# DLG associated protein 5 (DLGAP5), Chlorocebus sabaeus

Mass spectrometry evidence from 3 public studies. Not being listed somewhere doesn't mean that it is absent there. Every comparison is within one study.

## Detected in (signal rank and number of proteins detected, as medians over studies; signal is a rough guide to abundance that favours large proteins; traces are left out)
- COS-7 cells | rank 1300 of 7900 (1 study)
- Vero E6 cells | rank 1400 of 5100 (2 studies, 1400 to 1500)
- Vero E6 cells (Chlorocebus sabaeus with Severe acute respiratory syndrome coronavirus 2) | rank 2000 of 5200 (2 studies, 1400 to 2600)

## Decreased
- SARS-CoV-2 infection (24 h) vs mock — Vero E6 African green monkey kidney cells — 1.5× (n=3)